## Glutathione S-transferase D1 (GstD1), Drosophila melanogaster

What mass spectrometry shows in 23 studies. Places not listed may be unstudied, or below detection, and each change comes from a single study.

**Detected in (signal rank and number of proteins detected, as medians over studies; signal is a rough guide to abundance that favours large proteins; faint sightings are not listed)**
  prepupa — #86 of 6900 (1 study)
  whole body — #89 of 3100 (3 studies, 63 to 260)
  preblastoderm embryo extract — #91 of 2500 (1 study)
  S2 cells (Drosophila melanogaster with Cricket paralysis virus) — #86 of 1400 (1 study)
  S2 cells — #87 of 1400 (1 study)
  larva — #180 of 5100 (2 studies, 74 to 280)
  head — #180 of 4600 (4 studies, 100 to 320)
  testis — #210 of 5700 (1 study)
  midgut — #150 of 1400 (3 studies, 80 to 330)
  embryo — #200 of 1600 (1 study)
  flight muscle — #390 of 2200 (1 study)
  S2R+ cells — #640 of 4200 (1 study)
  trachea — #340 of 700 (1 study)
  female reproductive tract — #580 of 1700 (1 study)
  male accessory gland — #630 of 1500 (1 study)

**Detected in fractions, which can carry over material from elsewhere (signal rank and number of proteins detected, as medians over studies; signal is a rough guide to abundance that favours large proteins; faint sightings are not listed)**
  Kc167 cells, nucleus — #150 of 3600 (1 study)
  L2-4 cells, cytoplasm — #170 of 3300 (1 study)
  L2-4 cells, membranes — #330 of 3900 (1 study)
  brain, mitochondria — #240 of 2000 (1 study)
  L2-4 cells, soluble nuclear extract — #520 of 3800 (1 study)
  L2-4 cells, chromatin — #740 of 3400 (1 study)

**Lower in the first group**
  POLγ exonuclease-deficient mtDNA mutator vs tamas wild-type control [fat body of third instar Drosophila melanogaster larvae]: 1.6-fold (n=4)

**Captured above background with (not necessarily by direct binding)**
  NTAP-Ph pull-down vs mock pull-down [anti-protein A pull-downs from cryo-milled Drosophila melanogaster embryos]: 3.4-fold (n=3)

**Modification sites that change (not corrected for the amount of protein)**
  K21 SUMOylation (diGly remnant on lysine) (P20432): 6xHis-SUMO-TR pull-down vs wild-type control pull-down [ovaries of adult Drosophila melanogaster, Ni-affinity purified and K-GG enriched]: quantified only in His-SUMO (n=3)